## SCO3006 – Acetyltransferase, Streptomyces coelicolor

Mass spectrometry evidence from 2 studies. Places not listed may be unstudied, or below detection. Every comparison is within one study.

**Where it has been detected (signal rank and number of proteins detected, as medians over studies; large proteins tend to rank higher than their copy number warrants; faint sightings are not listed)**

- cultured cells — rank 820 of 1600 (1 study)

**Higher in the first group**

- strain 2H1I vs wild type, in Streptomyces coelicolor colonies grown on SFM agar: 3.9× (n=3)
- strain 9H1A vs wild type, in Streptomyces coelicolor colonies grown on SFM agar: 3.9× (n=3)